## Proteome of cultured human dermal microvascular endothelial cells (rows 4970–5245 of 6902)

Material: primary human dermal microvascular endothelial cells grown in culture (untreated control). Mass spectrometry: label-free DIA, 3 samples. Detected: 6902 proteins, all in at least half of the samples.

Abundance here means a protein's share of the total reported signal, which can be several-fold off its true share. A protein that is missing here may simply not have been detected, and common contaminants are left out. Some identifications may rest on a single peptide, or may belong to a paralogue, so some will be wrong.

| Gene | Protein | Amount (ppm) |
| --- | --- | --- |
| TRPC4AP | Short transient receptor potential channel 4-associated protein | 15 |
| GGCX | Vitamin K-dependent gamma-carboxylase | 15 |
| BRPF1 | Peregrin | 15 |
| MRPL12 | Large ribosomal subunit protein bL12m | 15 |
| BRD7 | Bromodomain-containing protein 7 | 15 |
| FAS | Tumor necrosis factor receptor superfamily member 6 | 15 |
| MTRR | Methionine synthase reductase | 15 |
| TAF7 | Transcription initiation factor TFIID subunit 7 | 15 |
| TPRKB | EKC/KEOPS complex subunit TPRKB | 15 |
| RPP25L | Ribonuclease P protein subunit p25-like protein | 15 |
| TRAPPC13 | Trafficking protein particle complex subunit 13 | 15 |
| SPTY2D1 | Protein SPT2 homolog | 15 |
| POP5 | Ribonuclease P/MRP protein subunit POP5 | 15 |
| ATPSCKMT | ATP synthase subunit C lysine N-methyltransferase | 15 |
| RAB11FIP1 | Rab11 family-interacting protein 1 | 15 |
| IGF1R | Insulin-like growth factor 1 receptor | 15 |
| BBLN | Bublin coiled-coil protein | 15 |
| PRKD1 | Serine/threonine-protein kinase D1 | 15 |
| GRID1 | Glutamate receptor ionotropic, delta-1 | 15 |
| FAM241B | Protein FAM241B | 15 |
| STK32C | Serine/threonine-protein kinase 32C | 15 |
| TRAPPC12 | Trafficking protein particle complex subunit 12 | 15 |
| NMRAL1 | NmrA-like family domain-containing protein 1 | 15 |
| TCF3 | Transcription factor E2-alpha | 15 |
| RBIS | Ribosomal biogenesis factor | 15 |
| ZNF346 | Zinc finger protein 346 | 15 |
| MLLT1 | Protein ENL | 15 |
| SAMD4A | Protein Smaug homolog 1 | 15 |
| STK11 | Serine/threonine-protein kinase STK11 | 15 |
| R3HDM1 | R3H domain-containing protein 1 | 15 |
| SNRPF | Small nuclear ribonucleoprotein F | 15 |
| MBD1 | Methyl-CpG-binding domain protein 1 | 15 |
| SMG6 | Telomerase-binding protein EST1A | 15 |
| UQCC3 | Ubiquinol-cytochrome-c reductase complex assembly factor 3 | 15 |
| TAF6L | TAF6-like RNA polymerase II p300/CBP-associated factor-associated factor 65 kDa subunit 6L | 15 |
| SAMD4B | Protein Smaug homolog 2 | 15 |
| GTF2H3 | General transcription factor IIH subunit 3 | 15 |
| MMTAG2 | Multiple myeloma tumor-associated protein 2 | 15 |
| USP4 | Ubiquitin carboxyl-terminal hydrolase 4 | 15 |
| METTL9 | Protein-L-histidine N-pros-methyltransferase | 15 |
| STAT6 | Signal transducer and activator of transcription 6 | 15 |
| PXDC1 | PX domain-containing protein 1 | 15 |
| PUSL1 | tRNA pseudouridine synthase-like 1 | 15 |
| GALM | Galactose mutarotase | 15 |
| BPNT2 | Golgi-resident adenosine 3',5'-bisphosphate 3'-phosphatase | 15 |
| SDE2 | Splicing regulator SDE2 | 15 |
| N4BP1 | NEDD4-binding protein 1 | 15 |
| MPHOSPH8 | M-phase phosphoprotein 8 | 15 |
| PHLDA1 | Pleckstrin homology-like domain family A member 1 | 15 |
| THOC7 | THO complex subunit 7 | 15 |
| NFIC | Nuclear factor 1 C-type | 15 |
| ARHGAP45 | Rho GTPase-activating protein 45 | 15 |
| KIAA1191 | Putative monooxygenase p33MONOX | 15 |
| ATN1 | Atrophin-1 | 15 |
| RBFA | Putative ribosome-binding factor A, mitochondrial | 15 |
| CNEP1R1 | Nuclear envelope phosphatase-regulatory subunit 1 | 15 |
| CEP250 | Centrosome-associated protein CEP250 | 15 |
| DENND5A | DENN domain-containing protein 5A | 15 |
| ICMT | Protein-S-isoprenylcysteine O-methyltransferase | 15 |
| NDUFAF5 | Arginine-hydroxylase NDUFAF5, mitochondrial | 15 |
| CNOT7 | CCR4-NOT transcription complex subunit 7 | 15 |
| PSEN1 | Presenilin-1 | 15 |
| TRIM38 | E3 ubiquitin-protein ligase TRIM38 | 15 |
| ZHX3 | Zinc fingers and homeoboxes protein 3 | 15 |
| RCL1 | RNA 3'-terminal phosphate cyclase-like protein | 15 |
| TCF25 | Ribosome quality control complex subunit TCF25 | 15 |
| TMEM259 | Membralin | 15 |
| ATR | Serine/threonine-protein kinase ATR | 15 |
| RASA3 | Ras GTPase-activating protein 3 | 15 |
| DPH5 | Diphthine methyl ester synthase | 15 |
| SPAG1 | Sperm-associated antigen 1 | 15 |
| MRPL51 | Large ribosomal subunit protein mL51 | 15 |
| OSBPL2 | Oxysterol-binding protein-related protein 2 | 15 |
| CKS1B | Cyclin-dependent kinases regulatory subunit 1 | 15 |
| DGUOK | Deoxyguanosine kinase, mitochondrial | 15 |
| DENND10 | DENN domain-containing protein 10 | 15 |
| TTC9C | Tetratricopeptide repeat protein 9C | 15 |
| PRKACB | cAMP-dependent protein kinase catalytic subunit beta | 15 |
| ACAD11 | Acyl-CoA dehydrogenase family member 11 | 15 |
| AKAP17A | A-kinase anchor protein 17A | 15 |
| SLC30A7 | Zinc transporter 7 | 15 |
| EAF1 | ELL-associated factor 1 | 15 |
| TOMM5 | Mitochondrial import receptor subunit TOM5 homolog | 15 |
| STBD1 | Starch-binding domain-containing protein 1 | 15 |
| KATNAL1 | Katanin p60 ATPase-containing subunit A-like 1 | 15 |
| SPATS2 | Spermatogenesis-associated serine-rich protein 2 | 15 |
| GNAI1 | Guanine nucleotide-binding protein G(i) subunit alpha-1 | 15 |
| ZCCHC4 | rRNA N(6)-adenosine-methyltransferase ZCCHC4 | 15 |
| SURF2 | Surfeit locus protein 2 | 15 |
| ZC3H13 | Zinc finger CCCH domain-containing protein 13 | 15 |
| TBC1D1 | TBC1 domain family member 1 | 15 |
| PCCA | Propionyl-CoA carboxylase alpha chain, mitochondrial | 15 |
| AURKAIP1 | Small ribosomal subunit protein mS38 | 15 |
| ATG16L1 | Autophagy-related protein 16-1 | 15 |
| COMMD4 | COMM domain-containing protein 4 | 15 |
| MSRB3 | Methionine-R-sulfoxide reductase B3 | 15 |
| TPST2 | Protein-tyrosine sulfotransferase 2 | 15 |
| TPRN | Taperin | 15 |
| DHX34 | Probable ATP-dependent RNA helicase DHX34 | 15 |
| DLGAP4 | Disks large-associated protein 4 | 15 |
| TXN2 | Thioredoxin, mitochondrial | 15 |
| FAM98B | Protein FAM98B | 15 |
| ATP11C | Phospholipid-transporting ATPase IG | 15 |
| CALCOCO1 | Calcium-binding and coiled-coil domain-containing protein 1 | 15 |
| GTPBP3 | 5-taurinomethyluridine-[tRNA] synthase subunit GTPB3, mitochondrial | 15 |
| USP25 | Ubiquitin carboxyl-terminal hydrolase 25 | 15 |
| BPGM | Bisphosphoglycerate mutase | 15 |
| WDR37 | WD repeat-containing protein 37 | 15 |
| CNNM4 | Metal transporter CNNM4 | 15 |
| HINT3 | Adenosine 5'-monophosphoramidase HINT3 | 15 |
| RPAP1 | RNA polymerase II-associated protein 1 | 15 |
| MZT1 | Mitotic-spindle organizing protein 1 | 15 |
| FAM111A | Serine protease FAM111A | 15 |
| TAF5L | TAF5-like RNA polymerase II p300/CBP-associated factor-associated factor 65 kDa subunit 5L | 15 |
| RAPGEF6 | Rap guanine nucleotide exchange factor 6 | 15 |
| TSSC4 | U5 small nuclear ribonucleoprotein TSSC4 | 15 |
| PARS2 | Probable proline--tRNA ligase, mitochondrial | 14 |
| RAC3 | Ras-related C3 botulinum toxin substrate 3 | 14 |
| ANKMY2 | Ankyrin repeat and MYND domain-containing protein 2 | 14 |
| SMIM15 | Small integral membrane protein 15 | 14 |
| STX10 | Syntaxin-10 | 14 |
| ENGASE | Cytosolic endo-beta-N-acetylglucosaminidase | 14 |
| RNF2 | E3 ubiquitin-protein ligase RING2 | 14 |
| ORC6 | Origin recognition complex subunit 6 | 14 |
| RPUSD2 | Pseudouridylate synthase RPUSD2 | 14 |
| RXRB | Retinoic acid receptor RXR-beta | 14 |
| POM121C | Nuclear envelope pore membrane protein POM 121C | 14 |
| DHRS7B | Dehydrogenase/reductase SDR family member 7B | 14 |
| DENND3 | DENN domain-containing protein 3 | 14 |
| RNF169 | E3 ubiquitin-protein ligase RNF169 | 14 |
| SPIRE1 | Protein spire homolog 1 | 14 |
| SRFBP1 | Serum response factor-binding protein 1 | 14 |
| MAP10 | Microtubule-associated protein 10 | 14 |
| ACTR6 | Actin-related protein 6 | 14 |
| ZNF512B | Zinc finger protein 512B | 14 |
| DNAJC1 | DnaJ homolog subfamily C member 1 | 14 |
| TAF5 | Transcription initiation factor TFIID subunit 5 | 14 |
| CASC3 | Protein CASC3 | 14 |
| MST1R | Macrophage-stimulating protein receptor | 14 |
| MIER2 | Mesoderm induction early response protein 2 | 14 |
| ANXA8L1 | Annexin A8-like protein 1 | 14 |
| UBR2 | E3 ubiquitin-protein ligase UBR2 | 14 |
| RETREG2 | Reticulophagy regulator 2 | 14 |
| HDHD3 | Haloacid dehalogenase-like hydrolase domain-containing protein 3 | 14 |
| TOR3A | Torsin-3A | 14 |
| EPB41 | Protein 4.1 | 14 |
| DTHD1 | Death domain-containing protein 1 | 14 |
| ZNF593 | Zinc finger protein 593 | 14 |
| CNOT6L | CCR4-NOT transcription complex subunit 6-like | 14 |
| GPC1 | Glypican-1 | 14 |
| SERINC1 | Serine incorporator 1 | 14 |
| TUBGCP4 | Gamma-tubulin complex component 4 | 14 |
| MED24 | Mediator of RNA polymerase II transcription subunit 24 | 14 |
| PITPNM1 | Membrane-associated phosphatidylinositol transfer protein 1 | 14 |
| WDR45B | WD repeat domain phosphoinositide-interacting protein 3 | 14 |
| UBE2R2 | Ubiquitin-conjugating enzyme E2 R2 | 14 |
| NFIB | Nuclear factor 1 B-type | 14 |
| RAB8B | Ras-related protein Rab-8B | 14 |
| ATP13A2 | Polyamine-transporting ATPase 13A2 | 14 |
| ZNF512 | Zinc finger protein 512 | 14 |
| RAP2A | Ras-related protein Rap-2a | 14 |
| COQ5 | 2-methoxy-6-polyprenyl-1,4-benzoquinol methylase, mitochondrial | 14 |
| ACD | Adrenocortical dysplasia protein homolog | 14 |
| ENSG00000288637 | novel protein | 14 |
| FAM117B | Protein FAM117B | 14 |
| MRPL35 | Large ribosomal subunit protein bL35m | 14 |
| RIN2 | Ras and Rab interactor 2 | 14 |
| VPS33B | Vacuolar protein sorting-associated protein 33B | 14 |
| REEP4 | Receptor expression-enhancing protein 4 | 14 |
| XRCC3 | DNA repair protein XRCC3 | 14 |
| BUB1 | Mitotic checkpoint serine/threonine-protein kinase BUB1 | 14 |
| TBL1Y | F-box-like/WD repeat-containing protein TBL1Y | 14 |
| FITM2 | Acyl-coenzyme A diphosphatase FITM2 | 14 |
| YIPF2 | Protein YIPF2 | 14 |
| NFX1 | Transcriptional repressor NF-X1 | 14 |
| ASCC1 | Activating signal cointegrator 1 complex subunit 1 | 14 |
| FBXL6 | F-box/LRR-repeat protein 6 | 14 |
| PCGF6 | Polycomb group RING finger protein 6 | 14 |
| SNX7 | Sorting nexin-7 | 14 |
| PRR3 | Proline-rich protein 3 | 14 |
| TFPI | Tissue factor pathway inhibitor | 14 |
| NES | Nestin | 14 |
| CNOT8 | CCR4-NOT transcription complex subunit 8 | 14 |
| GGT7 | Glutathione hydrolase 7 | 14 |
| KPTN | KICSTOR complex protein kaptin | 14 |
| SGF29 | SAGA-associated factor 29 | 14 |
| ZDHHC20 | Palmitoyltransferase ZDHHC20 | 14 |
| TRIM16 | Tripartite motif-containing protein 16 | 14 |
| CENPC | Centromere protein C | 14 |
| NKAP | NF-kappa-B-activating protein | 14 |
| MAP2K7 | Dual specificity mitogen-activated protein kinase kinase 7 | 14 |
| PALLD | Palladin | 14 |
| CTH | Cystathionine gamma-lyase | 14 |
| PRMT9 | Protein arginine N-methyltransferase 9 | 14 |
| TANC2 | Protein TANC2 | 14 |
| BRCC3 | Lys-63-specific deubiquitinase BRCC36 | 14 |
| GTF2A1 | Transcription initiation factor IIA subunit 1 | 14 |
| STK3 | Serine/threonine-protein kinase 3 | 14 |
| BAP1 | Ubiquitin carboxyl-terminal hydrolase BAP1 | 14 |
| CACTIN | Splicing factor Cactin | 14 |
| PCIF1 | mRNA (2'-O-methyladenosine-N(6)-)-methyltransferase | 14 |
| CHMP4C | Charged multivesicular body protein 4c | 14 |
| RAB4B | Ras-related protein Rab-4B | 14 |
| STMN3 | Stathmin-3 | 14 |
| ZNF574 | Zinc finger protein 574 | 14 |
| RNASEH2A | Ribonuclease H2 subunit A | 14 |
| PAGR1 | PAXIP1-associated glutamate-rich protein 1 | 14 |
| NBEAL2 | Neurobeachin-like protein 2 | 14 |
| PRKAR1B | cAMP-dependent protein kinase type I-beta regulatory subunit | 14 |
| GTF2H4 | General transcription factor IIH subunit 4 | 14 |
| MCM8 | DNA helicase MCM8 | 14 |
| B3GNT2 | N-acetyllactosaminide beta-1,3-N-acetylglucosaminyltransferase 2 | 14 |
| MRPS24 | Small ribosomal subunit protein uS3m | 14 |
| USP32 | Ubiquitin carboxyl-terminal hydrolase 32 | 14 |
| OSTM1 | Osteopetrosis-associated transmembrane protein 1 | 14 |
| NOPCHAP1 | NOP protein chaperone 1 | 14 |
| FARS2 | Phenylalanine--tRNA ligase, mitochondrial | 14 |
| B4GALT3 | Beta-1,4-galactosyltransferase 3 | 14 |
| TAOK2 | Serine/threonine-protein kinase TAO2 | 14 |
| SAMD1 | sterile alpha motif domain containing 1 | 14 |
| CD99 | CD99 antigen | 14 |
| MKNK1 | MAP kinase-interacting serine/threonine-protein kinase 1 | 14 |
| PNISR | Arginine/serine-rich protein PNISR | 14 |
| PRKAA2 | 5'-AMP-activated protein kinase catalytic subunit alpha-2 | 14 |
| NFRKB | Nuclear factor related to kappa-B-binding protein | 14 |
| GULP1 | PTB domain-containing engulfment adapter protein 1 | 14 |
| APOBEC3C | DNA dC->dU-editing enzyme APOBEC-3C | 14 |
| NCK2 | Cytoplasmic protein NCK2 | 14 |
| UNG | Uracil-DNA glycosylase | 14 |
| NAGPA | N-acetylglucosamine-1-phosphodiester alpha-N-acetylglucosaminidase | 14 |
| SSBP4 | Single-stranded DNA-binding protein 4 | 14 |
| SLC44A1 | Choline transporter-like protein 1 | 14 |
| DLC1 | Rho GTPase-activating protein 7 | 14 |
| CCDC117 | Coiled-coil domain-containing protein 117 | 14 |
| CLU | Clusterin | 14 |
| SFXN4 | Sideroflexin-4 | 14 |
| SECISBP2L | Selenocysteine insertion sequence-binding protein 2-like | 14 |
| TRAPPC2 | Trafficking protein particle complex subunit 2 | 14 |
| NUDT14 | Uridine diphosphate glucose pyrophosphatase NUDT14 | 14 |
| STK11IP | Serine/threonine-protein kinase 11-interacting protein | 14 |
| RUSC1 | AP-4 complex accessory subunit RUSC1 | 14 |
| EPM2AIP1 | EPM2A-interacting protein 1 | 14 |
| MBTPS1 | Membrane-bound transcription factor site-1 protease | 14 |
| MAP3K11 | Mitogen-activated protein kinase kinase kinase 11 | 14 |
| RAB33B | Ras-related protein Rab-33B | 14 |
| SEZ6L2 | Seizure 6-like protein 2 | 14 |
| BIRC6 | Dual E2 ubiquitin-conjugating enzyme/E3 ubiquitin-protein ligase BIRC6 | 14 |
| IKBKB | Inhibitor of nuclear factor kappa-B kinase subunit beta | 14 |
| GFAP | Glial fibrillary acidic protein | 14 |
| SLC27A1 | Long-chain fatty acid transport protein 1 | 14 |
| BAG1 | BAG family molecular chaperone regulator 1 | 14 |
| ZDHHC18 | Palmitoyltransferase ZDHHC18 | 14 |
| POP7 | Ribonuclease P protein subunit p20 | 14 |
| ATE1 | Arginyl-tRNA--protein transferase 1 | 14 |
| RECQL4 | ATP-dependent DNA helicase Q4 | 14 |
| INTS4 | Integrator complex subunit 4 | 14 |
| CCM2 | Cerebral cavernous malformations 2 protein | 14 |
| DNAJC5 | DnaJ homolog subfamily C member 5 | 13 |
| RESF1 | Retroelement silencing factor 1 | 13 |
| PARL | Presenilin-associated rhomboid-like protein, mitochondrial | 13 |
| ROMO1 | Reactive oxygen species modulator 1 | 13 |
| NAF1 | H/ACA ribonucleoprotein complex non-core subunit NAF1 | 13 |
| KLHL13 | Kelch-like protein 13 | 13 |
| PXMP2 | Peroxisomal membrane protein 2 | 13 |
| KCTD14 | BTB/POZ domain-containing protein KCTD14 | 13 |
| CAMSAP1 | Calmodulin-regulated spectrin-associated protein 1 | 13 |
| DROSHA | Ribonuclease 3 | 13 |
| ACYP2 | Acylphosphatase-2 | 13 |
| ZFAND1 | AN1-type zinc finger protein 1 | 13 |
| NOTCH2 | Neurogenic locus notch homolog protein 2 | 13 |
| AHDC1 | Transcription factor Gibbin | 13 |
| RBL1 | Retinoblastoma-like protein 1 | 13 |
| MFSD1 | Lysosomal dipeptide transporter MFSD1 | 13 |
| VPS28 | Vacuolar protein sorting-associated protein 28 homolog | 13 |
| MGMT | Methylated-DNA--protein-cysteine methyltransferase | 13 |
| BORCS7 | BLOC-1-related complex subunit 7 | 13 |